# Arabidopsis thaliana CHX14 – Cation/H(+) antiporter 14 [Q9LMJ1]

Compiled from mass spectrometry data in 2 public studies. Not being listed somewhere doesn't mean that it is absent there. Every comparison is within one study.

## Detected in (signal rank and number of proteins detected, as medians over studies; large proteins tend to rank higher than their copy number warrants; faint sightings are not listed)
rosette; rank 960 of 1600 (1 study)

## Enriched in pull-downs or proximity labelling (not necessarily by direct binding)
MTF BirA mitochondrial pull-down vs wild-type control pull-down — streptavidin pull-downs of mitochondria from Arabidopsis thaliana root cell cultures — 2.6× (n=3)
mRACE pull-down of MTF-labelled mitochondria vs wild-type negative control, root cultures — mRACE affinity purifications from Arabidopsis thaliana root cultures — 3× (n=3)